Sterile alpha motif domain-containing protein 9-like (Samd9l), Mus musculus

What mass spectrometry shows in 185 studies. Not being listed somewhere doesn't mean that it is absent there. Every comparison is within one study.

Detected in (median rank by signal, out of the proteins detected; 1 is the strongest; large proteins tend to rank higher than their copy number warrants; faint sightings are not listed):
- blood myeloid cells  no. 100 of 6000 (1 study)
- ML-1 cells  no. 270 of 7000 (1 study)
- pericytes  no. 520 of 5000 (1 study)
- podocytes  no. 830 of 7400 (1 study)
- liver sinusoidal endothelial cells  no. 1100 of 6500 (1 study)
- bone marrow neutrophils  no. 890 of 4000 (3 studies, 710 to 1900)
- colon epithelial cells  no. 1200 of 6800 (3 studies, 640 to 3000)
- fetal liver HSPCs  no. 1000 of 3800 (1 study)
- skin fibroblasts  no. 1200 of 5400 (1 study)
- lung neutrophils  no. 1100 of 4000 (2 studies, 620 to 1700)
- gastric epithelial cells  no. 1300 of 4400 (1 study)
- synovial fluid cells  no. 1100 of 3100 (1 study)
- B cells  no. 1700 of 6800 (2 studies, 1100 to 2200)
- preosteoclasts  no. 1600 of 5600 (1 study)
- kidney tubules  no. 1700 of 6100 (2 studies, 1500 to 1900)
- kidney  no. 1600 of 5200 (21 studies, middle half 1100 to 2000)
- bEnd.3 cells  no. 1900 of 5300 (2 studies, 1500 to 2200)
- spinal cord macrophages  no. 2400 of 8400 (1 study)
- bone marrow-derived macrophages  no. 2200 of 6200 (7 studies, 690 to 2500)
- glomerulus  no. 2000 of 5100 (2 studies, 1800 to 2100)
- colon  no. 2400 of 7500 (5 studies, 1400 to 4100)
- subcutaneous adipose tissue  no. 2600 of 8700 (1 study)
- diaphragm  no. 2200 of 6100 (1 study)
- spleen B cells  no. 2200 of 5900 (2 studies, 1800 to 2500)
- lung fibroblasts  no. 2400 of 7100 (1 study)
- cortical astrocytes  no. 2400 of 6500 (1 study)
- femur  no. 2400 of 6200 (1 study)
- glomeruli  no. 3000 of 9700 (1 study)
- cytotoxic T cells  no. 2500 of 6600 (5 studies, 1700 to 3400)
- forearm bone  no. 2500 of 6400 (1 study)
- proximal colon  no. 2400 of 5900 (1 study)
- visceral adipose tissue  no. 3000 of 8700 (1 study)
- Paneth cells (Mus musculus with Salmonella enterica)  no. 2200 of 4600 (1 study)
- Paneth cells  no. 2200 of 4600 (1 study)
- liver endothelial cells  no. 2100 of 4100 (1 study)
- pelvis  no. 2600 of 6100 (1 study)
- embryonic fibroblasts  no. 2900 of 6900 (7 studies, 2000 to 3800)
- fibroblasts  no. 3100 of 7900 (1 study)
- brown adipose tissue  no. 2800 of 6600 (2 studies, 1600 to 4100)
- nucleus pulposus  no. 2300 of 4300 (1 study)
- lung tumor  no. 2600 of 5500 (1 study)
- kidney medullary cells  no. 2300 of 4200 (1 study)
- immortalized bone marrow-derived macrophages  no. 2500 of 4800 (2 studies, 1600 to 3400)
- distal colon  no. 2800 of 6000 (1 study)
- bone marrow  no. 3200 of 7600 (2 studies, 2900 to 3500)
- natural killer cells  no. 2500 of 4600 (1 study)
- calvaria  no. 2500 of 4600 (1 study)
- mast cells  no. 3100 of 6600 (1 study)
- cecum  no. 2500 of 4200 (1 study)
- CD8+ T cells  no. 3200 of 6700 (5 studies, 490 to 4700)
- naive CD4+ T cells  no. 2600 of 4500 (1 study)
- large intestine  no. 3400 of 7300 (1 study)
- liver  no. 3100 of 6000 (26 studies, middle half 1900 to 3500)
- forebrain  no. 3500 of 7600 (1 study)
- MutuDC cells  no. 3200 of 6400 (1 study)
- stomach  no. 3500 of 7400 (2 studies, 3100 to 4000)
- lung  no. 3300 of 6500 (12 studies, middle half 2900 to 4000)
- ileum  no. 3200 of 6100 (1 study)
- small intestine  no. 3200 of 6000 (2 studies, 2300 to 4100)
- adipose tissue  no. 3400 of 6500 (1 study)
- AML12 cells  no. 3200 of 5800 (2 studies, 2400 to 4000)
- sciatic nerve  no. 3500 of 7100 (2 studies, 3300 to 3800)
- subcutaneous white adipose tissue  no. 3500 of 7100 (2 studies, 3200 to 3900)
- E0771 cells  no. 3300 of 6000 (1 study)
- brain endothelial cells  no. 3100 of 5200 (2 studies, 2000 to 4200)
- heart  no. 3000 of 4700 (2 studies, 1500 to 4400)
- spleen  no. 3700 of 7400 (8 studies, middle half 3200 to 4500)
- intestinal epithelial cells  no. 3700 of 7300 (1 study)
- T-cell blasts  no. 2800 of 4100 (1 study)
- colon epithelium (Mus musculus with Citrobacter rodentium)  no. 3600 of 6300 (1 study)
- T cells  no. 3900 of 7400 (1 study)
- gonadal white adipocytes  no. 4000 of 7600 (1 study)
- tenocytes  no. 3700 of 6200 (1 study)
- colon (Mus musculus with Citrobacter rodentium)  no. 3300 of 4700 (1 study)
- mIMCD3 cells  no. 3600 of 5500 (1 study)
- γδT17 cells  no. 3800 of 6100 (1 study)
- kidney glomerulus  no. 4600 of 8800 (1 study)
- thoracic aorta  no. 4400 of 7900 (1 study)
- activated splenocytes  no. 3500 of 5000 (1 study)
- peritoneal macrophages  no. 4200 of 6800 (1 study)
- splenic red pulp macrophages  no. 4100 of 6400 (1 study)
- CD4+ T cells  no. 4600 of 7400 (2 studies, 4000 to 5200)
- pancreas  no. 4800 of 7900 (1 study)
- gonadal adipose tissue  no. 4400 of 6400 (1 study)
- N9 microglia  no. 4400 of 6300 (1 study)
- cultured microglia  no. 4600 of 7000 (1 study)
- ovary  no. 4900 of 7900 (1 study)
- microglia  no. 4800 of 7400 (1 study)
- thymus  no. 5000 of 8000 (1 study)
- intestine  no. 5000 of 8000 (1 study)
- brain  no. 5000 of 7800 (3 studies, 2400 to 6900)
- B16-F10 cells  no. 4900 of 7400 (1 study)

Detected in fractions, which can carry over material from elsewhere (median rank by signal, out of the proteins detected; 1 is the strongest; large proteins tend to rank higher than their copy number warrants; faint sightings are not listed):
- lung, extracellular vesicles  no. 830 of 3600 (1 study)

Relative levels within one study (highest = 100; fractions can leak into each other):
- kidney 100, liver 23, brain 17
- kidney 100, liver 29, brain 17
- small intestine 100, bone marrow 78, stomach 78, large intestine 68, down to gonadal adipose tissue 40

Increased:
- naive CD4 T cells from mouse lymph nodes, FACS sorted and activated for 20 h on plate-bound anti-CD3 and anti-CD28 | Cmtr1 conditional knockout vs control | 1.3-fold (n=4)
- primary B cells from mouse lymph nodes, activated in culture | rapamycin vs no rapamycin, both with anti-IgM + anti-CD40 + IL-4 | 2.2-fold (n=3)
- primary B cells from mouse lymph nodes | MYCi361 vs untreated, both activated | 1.7-fold (n=3)
- splenic CD23+ B cells from mice, purified and stimulated in vitro | TLR9 ligand added vs none, in wild-type B cells stimulated with anti-IgM and anti-CD40 | 1.7-fold (n=4)
- splenic CD23+ B cells from mice, purified and stimulated in vitro | TLR9 ligand added vs none, in Rock1 knockout B cells stimulated with anti-IgM and anti-CD40 | 1.7-fold (n=4)
- membrane fraction of bone marrow cells from INR leukemic mice co-cultured with bone marrow endothelial cells | Compound 27 Elovl1 inhibitor (7 days) vs vehicle | 2-fold (n=3)
- bone marrow-derived macrophages from mice | LPS (24 h) vs untreated, wild type | 4.3-fold (n=3)
- bone marrow-derived macrophages differentiated in vitro with M-CSF from C57BL/6J mice | LPS (10 ng/ml, 24 h) vs untreated | 1.5-fold (n=4)
- C2C12 mouse myotubes | T-cadherin siRNA vs control siRNA | 2.2-fold (n=4)
- cultured Kras-driven mouse cancer cells (PMXS vector control line) | 24 h starvation vs untreated | 1.4-fold (n=3)
- distal colon of mice | treated vs untreated | 1.6-fold (n=8)
- immortalized mouse embryonic fibroblasts | Clpp knockout vs control, both with non-targeting siRNA | quantified only in CLPP KO (n=3)
- immortalized mouse embryonic fibroblasts | Clpp knockout plus Lonp1 knockdown vs control | quantified only in CLPP KO + LONP1 KD (n=3)
- neutrophils differentiated from mouse Hoxb8 cells for 4 days vs mouse Hoxb8 cell-derived progenitors, before differentiation | day 4 neutrophils vs day 0 progenitors, control cells | quantified only in d4 control (n=3)
- immortalized adult-derived mouse microglial (IMG) cells | LPS (24 h) vs untreated, in wild type cells | 4.6-fold (n=3)
- immortalized adult-derived mouse microglial (IMG) cells | LPS (24 h) vs untreated, in Kdm5b knockout cells | 4.7-fold (n=3)
- immortalised bone marrow-derived macrophages (iBMDM) from mice, control sgRNA | LPS (12 h) vs untreated | 1.8-fold (n=4)
- immortalized bone-marrow-derived macrophages from mice | extracellular Kdo2-lipid A (1 ng/mL, 24 h) vs untreated | 1.7-fold (n=3)
- immortalized bone-marrow-derived macrophages from mice | transfected Kdo2-lipid A (1 ng/mL, 24 h) vs untreated | 2.2-fold (n=3)
- J774.2 mouse macrophage cells | Mycobacterium tuberculosis infection (MOI 5, 24 h) vs uninfected | 2-fold (n=3)
- kidney of C57BL/6J mice | 4 weeks vs 1 week of age | 2.2-fold (n=10)
- mouse kidney medullary (KM) cells | ethanol vs untreated, in Bbs4 knockout cells | 3.1-fold (n=3)
- Lin-negative leukemia stem cells sorted from spleens of leukemic mice | Slc6a6 (TauT) knockout vs wild type | 2.1-fold (n=5)
- livers of 5-week-old HyD-LIR flox/flox mice | hepatocyte-specific HyD-LIR-Venus expression (Alb-Cre) vs HyD-LIR flox/flox control without Cre | 5-fold
- liver of mice | CDAHFD vs regular chow | 2.1-fold (n=6)
- liver of mice fed a choline-deficient, L-amino acid-defined, high-fat diet | CGI-58 ASO vs control ASO, both on CDAHFD | 1.7-fold (n=6)
- liver of male C57BL/6 mice | CCl4 vs olive oil control | 1.9-fold (n=3)
- livers of adult female mice after 24 h fasting | hepatocyte Tsc1 knockout with RagA GTP vs wild type | 1.4-fold (n=4)
- cytoplasmic fraction of livers from 3-month-old C57BL/6 mice | hepatocyte-specific Atg7 knockout vs control | 4.4-fold
- cytoplasmic fraction of livers from 3-month-old C57BL/6 mice | hepatocyte Atg7 knockout with p62 S351A vs control | 2.5-fold
- cytoplasmic fraction of livers from 3-month-old C57BL/6 mice | hepatocyte Atg7 knockout with p62 T352A vs control | 3.2-fold
- liver of mice | high-fat diet vs normal chow diet | 2.4-fold (n=8)
- quiescent primary lung fibroblasts from mice, grown to confluence in culture | 32 °C vs 37 °C, both in 350 mOsm/l medium | 1.6-fold (n=2)
- mouse macrophages in culture | Neisseria OMVs (50 µg/mL, 24 h) vs PBS | 4.5-fold (n=3)
- macrophages differentiated in culture from mouse Hoxb8 progenitors with M-CSF | LPS (100 ng/ml, 24 h) vs untrained | 2.6-fold (n=4)
- macrophages differentiated in culture from mouse Hoxb8 progenitors with M-CSF | poly(I:C) (10 µg/ml, 24 h) vs untrained | 2.9-fold (n=4)
- allograft tumors of mouse melanoma cells grown in C57BL/6 mice | Ndufs4 knockout vs non-targeting control | 1.4-fold (n=4)
- MutuDC dendritic cell line from mouse | CpG vs mock | 1.9-fold (n=3)
- pancreas of mice | cerulein-induced acute pancreatitis vs sham | 1.6-fold (n=6)
- phagosomes isolated from RAW264.7 mouse macrophages | IFN-γ activation vs resting | quantified only in IFN-γ (n=3)
- RAW264.7-Dox-Cas9 mouse macrophage cells with Cas9 induced by doxycycline | LPS vs untreated, in ROSA control knockout cells | 4.3-fold (n=3)
- right ventricle of adult mice | chronic hypoxia vs standard chow diet (normoxia) | quantified only in RV hypoxia (n=4)
- spleen of C57BL/6J mice | 4 weeks vs 1 week of age | 2-fold (n=10)

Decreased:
- primary B cells from mouse lymph nodes | activated vs naive | 5-fold (n=3)
- B cells purified from lymph nodes of adult C57BL/6 mice | anti-CD40 (40 h) vs naive | 1.7-fold (n=3)
- B cells purified from lymph nodes of adult C57BL/6 mice | anti-CD40 + IL-4 (40 h) vs naive | 3.2-fold (n=3)
- B cells purified from lymph nodes of adult C57BL/6 mice | anti-IgM (40 h) vs naive | 1.7-fold (n=3)
- B cells purified from lymph nodes of adult C57BL/6 mice | anti-IgM + anti-CD40 (40 h) vs naive | 1.8-fold (n=3)
- mouse C3H10T1/2 cells | Acly shRNA knockdown vs control | 3.9-fold (n=3)
- primary CD4+ T cells from mice transduced with an empty vector | CD3/CD28 activation for 24 h vs non-stimulated, empty vector | 1.9-fold (n=4)
- primary CD4+ T cells from mice transduced with an empty vector | CD3/CD28 activation for 48 h vs non-stimulated, empty vector | 2.5-fold (n=4)
- CD8+ T cells from wild-type mice | CD3/CD28 stimulation for 48 h vs not stimulated, Foxk1 knockout | 3.4-fold (n=4)
- decellularized extracellular matrix of colon from mice | DSS colitis day 80 vs healthy | 2.7-fold (n=5)
- EpCAM+ colonic epithelial cells sorted from distal colon of C57BL/6 mice | wild-type C. rodentium-attached cells (6 dpi) vs uninfected | 1.6-fold (n=3)
- EpCAM+ colonic epithelial cells sorted from distal colon of C57BL/6 mice | CRM12 C. rodentium-attached cells (6 dpi) vs uninfected | 1.9-fold (n=3)
- in vitro activated cytotoxic T lymphocytes from mouse, maintained in IL-2 | Usp30 knockout vs wild type, both restimulated with anti-CD3 for 4.5 h | 1.5-fold (n=4)
- in vitro activated cytotoxic T lymphocytes from mouse, maintained in IL-2 | Usp30 knockout vs wild type, both restimulated with anti-CD3 for 4.5 h plus cycloheximide | 1.9-fold (n=4)
- Hoxb8-immortalized myeloid progenitors from C57BL/6 mice differentiated into macrophages in culture | CCDC134 knockout vs control sgRen | 1.7-fold (n=4)
- liver of male C57BL/6 mice | NPLC0393 vs no NPLC0393, both with CCl4 | 1.4-fold (n=3)
- liver of mice | liver-specific Lonp1 knockout vs wild type | 1.8-fold (n=3)
- cytoplasmic fraction of livers from 3-month-old C57BL/6 mice | p62 T352A knock-in vs p62 wild type, both with hepatocyte Atg7 knockout | 2.1-fold
- liver of mice | treadmill exercise training vs sedentary, both on a high-fat diet | 1.7-fold (n=8)
- mouse embryonic fibroblast (MEF) cells | osmotic stress (sucrose 450 mosm/L, 24 h) vs control medium, both Bpgm knockdown | 3.9-fold (n=5)
- back skin of adult mice | zileuton vs vehicle gel, both with imiquimod | 1.8-fold (n=6)

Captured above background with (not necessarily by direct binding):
- nucleic acid affinity pull-downs from lysates of mouse RAW 264.7 macrophages | RNA:ISD hybrid vs single-stranded ISD DNA | quantified only in RNA:DNA hybrid (n=4)

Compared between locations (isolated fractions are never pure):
- Mus musculus | GFP-positive interneurons vs GFP-negative cells, both sham | 2.8-fold higher (n=6)
- Mus musculus | kidney vs brain | 5.9-fold higher (n=2)
- Mus musculus | kidney vs brain | 5.6-fold higher (n=2)
- Mus musculus nuclear extract | kidney vs liver, ZT4 | 3.1-fold higher (n=3)
- Mus musculus nuclear extract | kidney vs liver, ZT7 | 3.3-fold higher (n=3)
- Mus musculus nuclear extract | kidney vs liver, ZT10 | 4.7-fold higher (n=3)
- Mus musculus | liver vs brain | 1.4-fold higher (n=2)
- Mus musculus | liver vs brain | 1.7-fold higher (n=2)